## Kif2a, Kinesin-like protein KIF2A in Mus musculus [P28740] (entries 1 to 175 of 350)

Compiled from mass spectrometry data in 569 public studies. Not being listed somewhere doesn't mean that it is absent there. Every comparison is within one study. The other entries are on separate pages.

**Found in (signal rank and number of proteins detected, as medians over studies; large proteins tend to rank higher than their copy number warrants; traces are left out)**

• cultured hippocampal neurons: no. 370 of 4400 (1 study)
• prefrontal cortex: no. 510 of 5600 (4 studies, 440 to 600)
• primary neurons: no. 670 of 9200 (1 study)
• cortical neurons: no. 490 of 4900 (9 studies, middle half 380 to 740)
• ventral tegmental area: no. 410 of 3200 (1 study)
• naive CD4+ T cells: no. 450 of 3800 (3 studies, 400 to 2100)
• cortical neurons (Mus musculus with West Nile virus): no. 510 of 4800 (1 study)
• activated CD4+ T cells: no. 500 of 4600 (2 studies, 460 to 540)
• hippocampal neurons: no. 640 of 7300 (2 studies, 560 to 720)
• midbrain: no. 560 of 5100 (1 study)
• mixed forebrain culture: no. 470 of 3300 (1 study)
• embryo head: no. 710 of 7400 (1 study)
• thalamus: no. 630 of 5200 (2 studies, 490 to 770)
• spermatocytes: no. 770 of 7000 (1 study)
• NSC-34 cells: no. 740 of 6300 (1 study)
• round spermatids: no. 780 of 6100 (2 studies, 500 to 1100)
• germinal vesicle oocytes: no. 630 of 3800 (2 studies, 410 to 860)
• LLC cells: no. 760 of 5500 (1 study)
• cerebral cortex: no. 700 of 4400 (16 studies, middle half 610 to 830)
• cortical projection neurons: no. 400 of 1400 (1 study)
• spermatogonia: no. 820 of 5900 (2 studies, 690 to 950)
• olfactory bulb: no. 670 of 3600 (3 studies, 660 to 850)
• Neuro-2a cells: no. 920 of 6900 (3 studies, 730 to 1200)
• tenocytes: no. 870 of 6200 (1 study)
• B16-F10 cells: no. 960 of 7400 (1 study)
• brain: no. 740 of 4400 (45 studies, middle half 660 to 910)
• induced regulatory T cells: no. 700 of 3800 (1 study)
• hippocampus: no. 730 of 4100 (43 studies, middle half 590 to 1000)
• neural retina: no. 920 of 6200 (2 studies, 870 to 980)
• striatum: no. 860 of 5100 (9 studies, middle half 550 to 1000)
• neocortex: no. 870 of 5100 (1 study)
• spinal cord stem cell cultures: no. 870 of 4900 (1 study)
• oocytes: no. 660 of 2800 (6 studies, 400 to 1300)
• corpus callosum: no. 900 of 5100 (2 studies, 650 to 1100)
• cortical astrocytes: no. 1000 of 6500 (1 study)
• podocytes: no. 1100 of 7400 (1 study)
• inhibitory forebrain neurons: no. 840 of 3800 (1 study)
• cortico-hippocampal neurons: no. 850 of 3800 (1 study)
• mini-oocytes: no. 1100 of 6000 (1 study)
• hypothalamus: no. 890 of 3900 (9 studies, middle half 660 to 890)
• KPK cells: no. 870 of 3700 (1 study)
• KP-1 cells: no. 880 of 3600 (1 study)
• Th2 cells: no. 1200 of 7200 (2 studies, 1000 to 1500)
• lung fibroblasts: no. 1200 of 7100 (1 study)
• brainstem: no. 1000 of 5000 (2 studies, 980 to 1100)
• neuroblastoma tumor: no. 1400 of 8200 (2 studies, 1200 to 1500)
• forebrain: no. 1000 of 4700 (2 studies, 740 to 1300)
• spinal cord: no. 880 of 3300 (5 studies, 570 to 1200)
• testis: no. 1200 of 5500 (8 studies, middle half 990 to 1600)
• MH22a cells: no. 1200 of 6300 (1 study)
• bone marrow: no. 1400 of 7600 (2 studies, 940 to 1800)
• anterior presomitic mesoderm: no. 1400 of 7500 (1 study)
• neural progenitor cells: no. 1100 of 4600 (2 studies)
• embryonic cerebral cortex: no. 1300 of 6200 (2 studies, 1100 to 1500)
• retinal progenitor cells: no. 1100 of 4700 (1 study)
• somites: no. 1400 of 7500 (1 study)
• lymph node T cells: no. 1400 of 7000 (1 study)
• posterior presomitic mesoderm: no. 1400 of 7400 (1 study)
• frontal cortex: no. 1200 of 5400 (2 studies, 1100 to 1400)
• spinal cord macrophages: no. 1500 of 8400 (1 study)
• blood basophils: no. 1000 of 3700 (1 study)
• Th17 cells: no. 1100 of 4600 (2 studies, 510 to 1700)
• colon epithelium (Mus musculus with Citrobacter rodentium): no. 1400 of 6300 (1 study)
• retina: no. 1100 of 4500 (12 studies, middle half 950 to 1300)
• full-grown oocytes: no. 980 of 3200 (2 studies, 660 to 1300)
• reticulocytes: no. 770 of 2000 (1 study)
• MutuDC cells: no. 1400 of 6400 (1 study)
• pluripotent stem cells: no. 1500 of 7000 (1 study)
• cytotoxic T cells: no. 1400 of 6600 (5 studies, 1200 to 1500)
• T cells: no. 1400 of 6100 (3 studies, 1300 to 1700)
• pre-B cells: no. 980 of 3100 (1 study)
• colon (Mus musculus with Citrobacter rodentium): no. 1200 of 4700 (1 study)
• embryo: no. 1300 of 5400 (2 studies, 1200 to 1400)
• nucleus accumbens: no. 780 of 1900 (3 studies, 700 to 850)
• hematopoietic progenitor cells: no. 1500 of 6600 (1 study)
• colon epithelial cells: no. 1500 of 6800 (3 studies, 1000 to 1700)
• late 1-cell embryo: no. 1300 of 5200 (2 studies, 1100 to 1600)
• gastruloids: no. 1300 of 5000 (1 study)
• fibroblasts: no. 1500 of 6400 (2 studies, 1300 to 1700)
• head: no. 1500 of 5800 (1 study)
• cortex: no. 1100 of 3400 (4 studies, 730 to 1900)
• blood progenitor cells: no. 1800 of 8300 (1 study)
• bone marrow pro/pre-B cells: no. 1300 of 4200 (1 study)
• B16 cells: no. 1500 of 5600 (1 study)
• N9 microglia: no. 1600 of 6300 (1 study)
• cerebellum: no. 1300 of 4500 (10 studies, middle half 1200 to 1400)
• CD4+ T cells: no. 1600 of 6600 (8 studies, middle half 1300 to 1800)
• CLU177 cells: no. 1300 of 4100 (1 study)
• Ba/F3 cells: no. 1400 of 4900 (3 studies, 1300 to 1700)
• cortical cultures: no. 1300 of 4200 (1 study)
• hippocampal CA pyramidal cell layer: no. 1200 of 3800 (1 study)
• lung adenocarcinoma cells: no. 1500 of 5500 (1 study)
• forebrain excitatory neurons: no. 1400 of 4700 (1 study)
• C2C12 cells: no. 1600 of 6100 (2 studies, 1500 to 1700)
• medial forebrain bundle: no. 800 of 1500 (1 study)
• activated splenocytes: no. 1500 of 5000 (1 study)
• motor cortex: no. 960 of 2100 (1 study)
• ventral mesencephalon: no. 810 of 1500 (1 study)
• CD8+ T cells: no. 1700 of 6600 (12 studies, middle half 1200 to 1900)
• caudate putamen: no. 820 of 1500 (1 study)
• BMA3.1A7 cells: no. 1600 of 5500 (1 study)
• natural killer cells: no. 1500 of 4600 (1 study)
• MII oocytes: no. 1600 of 5200 (2 studies, 1300 to 1900)
• muscle satellite cells: no. 1200 of 2700 (1 study)
• pancreas: no. 1900 of 7400 (2 studies, 1800 to 2000)
• neural stem cells: no. 1300 of 3600 (4 studies, 560 to 1800)
• thymus: no. 2000 of 7900 (2 studies, 1800 to 2200)
• cortical cultures (Mus musculus with Human alphaherpesvirus 1): no. 1400 of 4100 (1 study)
• embryonic fibroblasts: no. 1700 of 5500 (23 studies, middle half 1400 to 2000)
• dorsal root ganglion: no. 2000 of 7900 (3 studies, 1300 to 2100)
• Purkinje cells: no. 1200 of 2600 (1 study)
• cancer-associated fibroblasts: no. 1700 of 5500 (1 study)
• spleen: no. 2000 of 7500 (9 studies, middle half 1800 to 2200)
• hippocampal slice culture: no. 980 of 1800 (1 study)
• dentate gyrus: no. 1400 of 3800 (2 studies, 760 to 2100)
• sciatic nerve: no. 1800 of 5500 (6 studies, 1500 to 2300)
• late 2-cell embryo: no. 1700 of 5200 (2 studies, 1600 to 1900)
• blastocyst: no. 1600 of 4300 (4 studies, 1300 to 1800)
• spinal cord neural stem cells: no. 1800 of 5400 (1 study)
• BV-2 cells: no. 1900 of 6200 (3 studies, 1800 to 2900)
• cortical GFP-negative cells: no. 1400 of 3200 (1 study)
• ML-1 cells: no. 2100 of 7000 (1 study)
• granulosa cells: no. 1400 of 3200 (1 study)
• forearm bone: no. 2000 of 6400 (1 study)
• leukemia stem cells: no. 1900 of 6100 (2 studies, 1400 to 2400)
• primary myoblasts: no. 1800 of 5000 (2 studies, 1300 to 2300)
• femur: no. 2000 of 6200 (1 study)
• γδT17 cells: no. 2000 of 6100 (1 study)
• small intestine: no. 2000 of 6000 (2 studies, 1800 to 2100)
• activated B cells: no. 2200 of 7800 (2 studies, 2100 to 2400)
• dentate gyrus granule cell layer: no. 1600 of 3700 (1 study)
• embryonic stem cells: no. 1800 of 5000 (22 studies, middle half 1500 to 2200)
• lung tumor: no. 1800 of 5000 (2 studies, 850 to 2800)
• MPC3 cells: no. 1300 of 2500 (1 study)
• calvaria: no. 1700 of 4600 (1 study)
• T-cell blasts: no. 1700 of 4100 (1 study)
• E0771 cells: no. 2000 of 6000 (1 study)
• liver sinusoidal endothelial cells: no. 2100 of 6500 (1 study)
• pelvis: no. 2000 of 6100 (1 study)
• preosteoclasts: no. 1900 of 5600 (1 study)
• Hoxb8-derived macrophages: no. 1700 of 4300 (1 study)
• NIH-3T3 cells: no. 1900 of 5300 (6 studies, 1100 to 3000)
• MEF cells: no. 1900 of 5100 (1 study)
• skin fibroblasts: no. 1900 of 5400 (1 study)
• CGR8 cells: no. 2100 of 6000 (1 study)
• MIN6 cells: no. 2000 of 5600 (2 studies, 1800 to 2300)
• brain endothelial cells: no. 2100 of 6400 (2 studies, 1600 to 2700)
• ileum: no. 2100 of 6100 (1 study)
• jejunum: no. 2000 of 5400 (3 studies, 1800 to 2100)
• intestinal organoids: no. 2000 of 5300 (2 studies, 1900 to 2000)
• circle of Willis: no. 1700 of 4000 (1 study)
• colon: no. 2500 of 8200 (4 studies, 2200 to 3200)
• B cells: no. 2100 of 6000 (3 studies, 1500 to 2200)
• intestine: no. 2400 of 7600 (3 studies, 1500 to 3100)
• blood myeloid cells: no. 2100 of 6000 (1 study)
• naive CD8+ T cells: no. 1900 of 4700 (2 studies, 1700 to 2100)
• calvarial osteoblasts: no. 1900 of 4800 (1 study)
• cardiac outflow tract: no. 2200 of 6200 (1 study)
• tail tendon: no. 1400 of 2300 (1 study)
• muscle stem cells: no. 2200 of 5800 (2 studies, 1000 to 3300)
• Hepa 1-6 cells: no. 2200 of 6100 (2 studies, 2000 to 2500)
• immortalized macrophages: no. 2000 of 4900 (1 study)
• astrocytes: no. 2400 of 6800 (2 studies, 1500 to 3200)
• spleen B cells: no. 2200 of 5900 (2 studies, 1900 to 2500)
• kidney medullary cells: no. 1900 of 4200 (1 study)
• lineage-negative bone marrow cells: no. 1800 of 4000 (1 study)
• macrophages: no. 2100 of 5500 (2 studies)
• lung neutrophils: no. 1800 of 4000 (2 studies, 1700 to 2000)
• lens: no. 1600 of 3100 (2 studies, 1500 to 1700)
• bEnd.3 cells: no. 2100 of 5300 (2 studies, 1800 to 2400)
• lung tumor-derived cells: no. 1200 of 1800 (1 study)
• pericytes: no. 2100 of 5000 (1 study)
• medial prefrontal cortex: no. 1500 of 2400 (1 study)
• bone marrow-derived macrophages: no. 2400 of 6300 (6 studies, 1300 to 3200)
• IMG microglial cells: no. 2600 of 7700 (2 studies, 2400 to 2900)